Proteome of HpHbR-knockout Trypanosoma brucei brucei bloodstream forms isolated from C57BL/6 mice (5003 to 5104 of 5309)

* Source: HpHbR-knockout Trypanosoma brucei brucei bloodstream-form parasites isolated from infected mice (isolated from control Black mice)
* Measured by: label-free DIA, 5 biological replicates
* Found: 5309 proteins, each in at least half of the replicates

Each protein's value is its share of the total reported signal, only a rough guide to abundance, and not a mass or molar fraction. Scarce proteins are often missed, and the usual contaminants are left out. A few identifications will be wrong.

Tb927.10.600 (Mitochondrial ribosomal protein L29): 2.9 ppm; Tb11.v5.0970 (chaperone protein DnaJ, putative): 2.8 ppm; Tb927.8.4690 (hypothetical protein, conserved): 2.8 ppm, detected in 4 of 5; Tb927.4.1450 (hypothetical protein, conserved): 2.8 ppm; Tb927.10.2050 (hypothetical protein, conserved): 2.8 ppm; Tb927.8.4900 (hypothetical protein, conserved): 2.8 ppm, detected in 4 of 5; Tb927.10.13990 (Pentatricopeptide repeat protein (PPR), putative): 2.8 ppm; Tb927.4.2510 (multidrug resistance-associated protein, putative): 2.8 ppm; Tb927.9.13140 (hypothetical protein, conserved): 2.8 ppm; Tb927.5.1990 (hypothetical protein, conserved): 2.8 ppm.
Tb927.1.1150 (zeta tubulin) from Trypanosoma brucei: 2.8 ppm; Tb927.10.3250 (Mitochondrial SSU ribosomal protein, putative): 2.8 ppm; Tb927.6.4400 (Pentatricopeptide repeat protein (PPR), putative): 2.8 ppm; Tb927.11.12980 (hypothetical protein, conserved): 2.8 ppm; Tb927.9.15829 (unspecified product): 2.8 ppm, detected in 3 of 5; Tb927.8.7000 (E1-like ubiquitin-activating enzyme, putative): 2.8 ppm; Tb927.10.3800 (Expression site body (ESB)-specific protein 1): 2.8 ppm; Tb927.6.4040 (mitochondrial ribosomal protein L28): 2.8 ppm; Tb11.v5.0236 (transcription factor Tfb2, putative): 2.7 ppm; Tb927.8.3110 (Mitochondrial ribosomal protein S9): 2.7 ppm.
Tb927.1.760 (wd40 repeat domain-containing protein) from Trypanosoma brucei: 2.7 ppm; Tb927.10.620 (hypothetical protein, conserved): 2.7 ppm; Tb927.9.6150 (protein phosphatase 2A regulatory subunit, putative): 2.7 ppm; Tb927.4.3450 (mitochondrial ATP synthase subunit 8): 2.7 ppm; Tb11.01.6250 (expression site-associated gene 11 (ESAG11) protein, putative) from Trypanosoma brucei: 2.7 ppm; A0A3Q1LFQ2 (Tropomyosin 3): 2.7 ppm; Cat (Catalase) from Mus musculus: 2.7 ppm; Tb927.7.7100 (hypothetical protein): 2.7 ppm; Tb927.6.2800 (hypothetical protein, conserved): 2.7 ppm; Tb927.3.680 (cytochrome P450, putative): 2.7 ppm, detected in 4 of 5.
Tb927.9.6660 (hypothetical protein, conserved): 2.7 ppm; Tb927.10.8580 (ADP-ribosylation factor-like protein 3b, putative): 2.7 ppm; Tb927.5.720 (hypothetical protein): 2.7 ppm, detected in 3 of 5; Tb927.8.6860 (High-temperature-induced dauer-formation protein, putative): 2.6 ppm; Tb927.10.9350 (hypothetical protein, conserved): 2.6 ppm; Tb927.10.7270 (hypothetical protein, conserved): 2.6 ppm, detected in 4 of 5; Tb927.11.8000 (hypothetical protein, conserved): 2.6 ppm; Tb927.3.2140 (PHD finger domain protein 4): 2.6 ppm; Tb927.6.2980 (Eukaryotic translation initiation factor 2-alpha kinase 3, putative): 2.6 ppm; Tb927.10.4840 (transcription factor IIa, putative): 2.6 ppm.
Tb927.11.7400 (hypothetical protein, conserved): 2.6 ppm; Tb927.10.7890 (hypothetical protein, conserved): 2.6 ppm; Tb927.8.2370 (dicer-like protein): 2.6 ppm; Tb927.2.5020 (acyl-CoA oxidase, putative): 2.6 ppm; Tb927.1.1980 (protein transport protein YIF1, putative) from Trypanosoma brucei: 2.6 ppm; Tb927.11.10810 (pumillio/PUF RNA binding protein 11): 2.6 ppm; Tb927.9.6470 (hypothetical protein, conserved): 2.6 ppm; Tb927.11.12580 (hypothetical protein, conserved): 2.6 ppm; Tb927.6.2290 (50S ribosome-binding GTPase, putative): 2.6 ppm; Tb927.11.10720 (hypothetical protein, conserved): 2.5 ppm, detected in 4 of 5.
Tb927.4.2270 (Histone-like transcription factor (CBF/NF-Y) and archaeal histone, putative): 2.5 ppm; Tb927.11.9990 (glycosyl transferase-like protein): 2.5 ppm; Tb927.9.4810 (zinc finger protein, C2H2 type, putative): 2.5 ppm; Tb927.10.8660 (Fis1 C-terminal tetratricopeptide repeat, putative): 2.5 ppm; Tb927.11.1470 (65 kDa invariant surface glycoprotein-like protein): 2.5 ppm, detected in 4 of 5; Tb927.7.1590 (cyclin CycB3, mitotic cyclin): 2.5 ppm; Tb927.5.3050 (poly(adp-ribose) polymerase): 2.5 ppm; Tb927.10.11190 (tRNA-splicing ligase RtcB, putative): 2.5 ppm; Qsox1 (Sulfhydryl oxidase 1) from Mus musculus: 2.5 ppm; Tb927.7.7170 (CYC2-like cyclin, putative): 2.5 ppm.
Tb927.11.240 (hypothetical protein, conserved): 2.5 ppm; Tb927.2.4795 (hypothetical protein): 2.5 ppm, detected in 3 of 5; Tb927.10.11090 (hypothetical protein, conserved): 2.5 ppm; Tb927.7.6050 (receptor-type adenylate cyclase GRESAG 4, putative): 2.5 ppm; Tb927.10.2960 (Translation factor GUF1, mitochondrial, putative): 2.5 ppm; Tb927.9.5630: 2.5 ppm, detected in 4 of 5; Tb927.7.4380 (Bromodomain factor 4): 2.4 ppm; Tb927.7.5470 (Present in the outer mitochondrial membrane proteome 36): 2.4 ppm; Tb927.11.4040 (hypothetical protein, conserved): 2.4 ppm; Tb927.9.12310 (hypothetical protein, conserved): 2.4 ppm.
Tb927.11.1940 (hypothetical protein, conserved): 2.4 ppm; Tb927.11.13990 (GDP-L-fucose synthetase): 2.4 ppm; Tb927.10.15510 (hypothetical protein, conserved): 2.4 ppm; Tb927.11.9020 (cation transporter, putative): 2.4 ppm; Tb927.6.1840 (Diacylglycerol kinase catalytic domain containing protein, putative): 2.4 ppm; Tb927.10.13350 (hypothetical protein, conserved): 2.4 ppm; Tb927.11.700 (hypothetical protein, conserved): 2.4 ppm; Tb927.11.11385 (Ubiquitin-like autophagy protein Apg12, putative): 2.4 ppm; Tb927.11.11040 (hypothetical protein, conserved): 2.4 ppm; Hsp90ab1 (Heat shock protein HSP 90-beta) from Mus musculus: 2.4 ppm.
Tb927.9.7580 (hypothetical protein, conserved): 2.4 ppm; Tb927.9.11690 (hypothetical protein, conserved): 2.4 ppm; C1qb (Complement C1q subcomponent subunit B) from Mus musculus: 2.4 ppm; Tb927.10.14420 (Serine/threonine-protein kinase NEK16, putative): 2.4 ppm; Tb927.7.3430 (LSU ribosomal protein, mitochondrial, putative, cyclophilin-type peptidyl-prolyl cis-trans isomerase, putative): 2.3 ppm; Tb927.10.1910 (STE/STE11 serine/threonine-protein kinase, putative): 2.3 ppm; Tb927.7.3140 (hypothetical protein, conserved): 2.3 ppm; Tb927.7.6730 (hypothetical protein, conserved): 2.3 ppm; Tb927.9.7150 (RNA pseudouridylate synthase protein, putative): 2.3 ppm; Tb927.8.7850 (hypothetical protein, conserved): 2.3 ppm.
Tb927.10.1850 (WD domain, G-beta repeat, putative): 2.3 ppm; Tb927.6.920 (helicase, putative): 2.3 ppm; Tb927.11.10140 (hypothetical protein, conserved): 2.3 ppm; Tb11.v5.0201 (tRNA pseudouridine synthase A, putative): 2.3 ppm; Serpina3k (Serine protease inhibitor A3K) from Mus musculus: 2.3 ppm; Tb927.11.5790 (hypothetical protein, conserved): 2.3 ppm; Tb927.1.730 (NADH-ubiquinone oxidoreductase complex I subunit, putative) from Trypanosoma brucei: 2.3 ppm; Tb927.8.2240 (Tryptophanyl-tRNA synthetase 2): 2.3 ppm; Tb927.10.1950 (leucine-rich repeat protein (LRRP), putative): 2.3 ppm; Tb927.5.3360 (mitochondrial ribosomal protein L2): 2.2 ppm.
Tb927.11.860 (leucine-rich repeat protein (LRRP), putative): 2.2 ppm; Tb927.10.15420 (NADH dehydrogenase [ubiquinone] 1 alpha subcomplex assembly factor 5, putative): 2.2 ppm.